**TG 18:3_38:6**

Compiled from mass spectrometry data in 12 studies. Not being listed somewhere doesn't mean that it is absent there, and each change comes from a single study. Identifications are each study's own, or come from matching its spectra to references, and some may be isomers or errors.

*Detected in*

  blood plasma (Homo sapiens) | 4 studies
  liver (Mus musculus) | 2 studies
  melanoma xenograft tumor (Homo sapiens with Mus musculus) | 1 study
  blood serum (Homo sapiens) | 1 study
  umbilical cord blood plasma (Homo sapiens) | 1 study
  liver tumor (Mus musculus) | 1 study
  blood plasma (Mus musculus) | 1 study
  white adipose tissue (Myotis lucifugus) | 1 study
  liver (Rattus norvegicus) | 1 study

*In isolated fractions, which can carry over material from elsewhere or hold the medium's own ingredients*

  SH-SY5Y cells, endolysosomes (Homo sapiens) | 1 study

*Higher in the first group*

  plasma of mice bearing WM3000 human melanoma xenografts; LCT-MCT ketogenic diet vs control diet: 1.6x (n=12)
  plasma of mice bearing WM47 human melanoma xenografts; long-chain triglyceride ketogenic diet vs control diet: 1.7x (n=7)
  plasma of mice bearing WM47 human melanoma xenografts; LCT-MCT ketogenic diet vs control diet: 1.8x (n=7)
  liver of adult male C57BL/6N mice; high fat diet vs control diet, both PBS injected: 5.2x (n=4)

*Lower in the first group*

  liver of adult male mice; chronic 10% CCl4 vs olive oil control: 3x (n=6)
  liver of adult male mice; acute 5% CCl4 vs olive oil control: 1.8x (n=6)